## Pex12 Peroxisome assembly protein 12, Rattus norvegicus

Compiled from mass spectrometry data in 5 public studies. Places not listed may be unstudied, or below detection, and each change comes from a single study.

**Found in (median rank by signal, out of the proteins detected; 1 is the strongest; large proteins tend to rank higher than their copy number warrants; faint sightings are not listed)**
* kidney tubules	rank 2700 of 5900 (1 study)
* glomerulus	rank 3200 of 6200 (1 study)
* cultured neuronal cells	rank 3500 of 6300 (1 study)
* kidney	rank 4700 of 7600 (2 studies, 4400 to 5000)

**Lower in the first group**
* Tbx18 transduction vs GFP transduction [neonatal rat ventricular myocytes in culture]: 1.4× (n=5)